## Plasmodium falciparum Uncharacterized protein (PF3D7_0713500)

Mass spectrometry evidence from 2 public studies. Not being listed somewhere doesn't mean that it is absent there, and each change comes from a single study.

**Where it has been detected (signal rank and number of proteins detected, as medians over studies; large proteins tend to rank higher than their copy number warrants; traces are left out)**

stage V gametocytes [no. 1000 of 2300 (1 study)]
cultured cells [no. 2000 of 4100 (1 study)]

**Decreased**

GID1 knockout vs wild type — Plasmodium falciparum parasites in cultured human red blood cells, whole cell lysate — 1.5x (n=5)
GID2 knockout vs wild type — Plasmodium falciparum parasites in cultured human red blood cells, whole cell lysate — 3.3x (n=5)
DPL deletion vs wild type, day 6 — Plasmodium falciparum IGP2 gametocytes in cultured human red blood cells — 1.9x (n=4)
DPL deletion vs wild type, day 9 — Plasmodium falciparum IGP2 gametocytes in cultured human red blood cells — 2.7x (n=4)
DPL deletion vs wild type, day 12 — Plasmodium falciparum IGP2 gametocytes in cultured human red blood cells — 2.5x (n=4)